TCA cycle intermediates and lactate in gastrocnemius of sedentary nNOS knockout mice

These mice lack neuronal nitric oxide synthase (nNOS). In skeletal muscle its splice form, nNOSμ, sits at the sarcolemma, where it supplies nitric oxide that helps dilate blood vessels during exercise. Gastrocnemius from sedentary adult males was snap frozen and measured with a targeted GC-MS assay of lactate, 2-hydroxyglutarate and citric acid cycle intermediates.

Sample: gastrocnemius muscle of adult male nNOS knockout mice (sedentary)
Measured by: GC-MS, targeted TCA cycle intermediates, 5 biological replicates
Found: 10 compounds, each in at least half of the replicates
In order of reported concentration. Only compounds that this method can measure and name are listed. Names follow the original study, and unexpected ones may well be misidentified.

Lactic acid
2-Oxoglutaric acid
Fumaric acid
Malic acid
Succinic acid
Citric acid
Isocitric acid
2-Hydroxyglutaric acid
cis-Aconitic acid
Oxaloacetic acid

Lactate accounts for most of the signal in this panel, and 2-oxoglutarate is the most plentiful cycle intermediate. Oxaloacetate is at the bottom, as expected for an unstable compound with low free levels.